## Streptococcus pneumoniae ilvC – Ketol-acid reductoisomerase (NADP(+)) [B2ILY8]

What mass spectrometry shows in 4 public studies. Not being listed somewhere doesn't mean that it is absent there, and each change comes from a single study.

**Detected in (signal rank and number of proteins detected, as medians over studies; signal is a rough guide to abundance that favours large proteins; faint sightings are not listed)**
• cultured cells  rank 280 of 1100 (4 studies, 53 to 470)

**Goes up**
• cultures of Streptococcus pneumoniae strain 4559 | RPMI with glucose vs serum | 5.3-fold (n=6)
• cultures of Streptococcus pneumoniae strain 4559 | RPMI with galactose vs serum | 5-fold (n=6)
• cultures of Streptococcus pneumoniae strain 947 | RPMI with glucose vs serum | 4.6-fold (n=6)
• cultures of Streptococcus pneumoniae strain 947 | RPMI with galactose vs serum | 4-fold (n=6)